Putative S-adenosyl-L-methionine-dependent methyltransferase Rv3767c (Rv3767c), Mycobacterium tuberculosis

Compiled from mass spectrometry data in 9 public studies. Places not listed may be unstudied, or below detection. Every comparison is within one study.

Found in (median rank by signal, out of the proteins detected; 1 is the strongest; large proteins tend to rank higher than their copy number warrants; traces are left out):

- cultured cells; rank 1100 of 2100 (8 studies, middle half 990 to 1300)

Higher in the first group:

- Mycobacterium tuberculosis H37Rv cultures in Sauton's medium; zinc-limited vs zinc-replete medium: 2.6× (n=3)
- Mycobacterium tuberculosis H37Ra cells grown in 7H9 medium with OADC; corramycin (0.125x MIC, 5 d) vs DMSO: 2.3× (n=4)
- cell lysate of Mycobacterium tuberculosis clinical isolate S169 cultures; acid stress pH 4.5 vs pH 6.5: 1.7× (n=3)